## B0AZQ4 – Structural maintenance of chromosomes protein in Homo sapiens

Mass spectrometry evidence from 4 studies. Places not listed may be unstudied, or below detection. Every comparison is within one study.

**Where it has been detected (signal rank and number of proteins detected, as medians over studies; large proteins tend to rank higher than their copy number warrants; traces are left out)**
• gingival fibroblasts (Homo sapiens with Human alphaherpesvirus 1) | #1500 of 5200 (1 study)
• hTERT-BJ-5ta fibroblasts | #1300 of 2300 (1 study)
• coronary artery smooth muscle cells | #1800 of 3400 (1 study)

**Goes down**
• day 12 of hepatogenic differentiation vs day 0 undifferentiated, in human induced pluripotent stem cells undergoing hepatogenic differentiation: 2.6-fold (n=4)